Title: Pseudomonas putida aroE-1 (Shikimate dehydrogenase (NADP(+)))

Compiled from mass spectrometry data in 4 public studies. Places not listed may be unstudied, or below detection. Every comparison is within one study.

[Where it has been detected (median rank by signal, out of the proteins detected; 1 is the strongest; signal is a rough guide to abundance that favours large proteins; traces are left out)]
• cultured cells; rank 980 of 1800 (4 studies, 860 to 1100)

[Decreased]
• Pseudomonas putida KT2440 carrying an empty vector; 1 g/L isoprenol vs no isoprenol: 2.8× (n=4)
• Pseudomonas putida KT2440 engineered strain 2595; 24 h vs 8 h in deepwell plates: 2.3× (n=3)
• Pseudomonas putida KT2440 engineered strain 2595; 48 h vs 8 h in deepwell plates: 1.8× (n=3)